== Schizosaccharomyces pombe Uncharacterized protein C17C9.11c (SPAC17C9.11c) ==

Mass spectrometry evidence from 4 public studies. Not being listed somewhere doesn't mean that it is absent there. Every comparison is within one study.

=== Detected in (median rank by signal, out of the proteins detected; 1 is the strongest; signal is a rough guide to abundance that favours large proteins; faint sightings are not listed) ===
- cultured cells  rank 1400 of 3000 (2 studies, 1400 to 1500)

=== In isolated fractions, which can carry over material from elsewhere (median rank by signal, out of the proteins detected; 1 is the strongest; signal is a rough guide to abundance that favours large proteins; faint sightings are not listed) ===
- cultured cells, culture medium  rank 350 of 2800 (1 study)

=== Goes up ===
- phosphate-free medium for 4 h vs before starvation [Schizosaccharomyces pombe whole-cell lysates]: 1.5-fold
- phosphate-free medium for 8 h vs before starvation [Schizosaccharomyces pombe whole-cell lysates]: 1.9-fold
- phosphate-free medium for 12 h vs before starvation [Schizosaccharomyces pombe whole-cell lysates]: 1.9-fold
- phosphate-free medium for 24 h vs before starvation [Schizosaccharomyces pombe whole-cell lysates]: 1.7-fold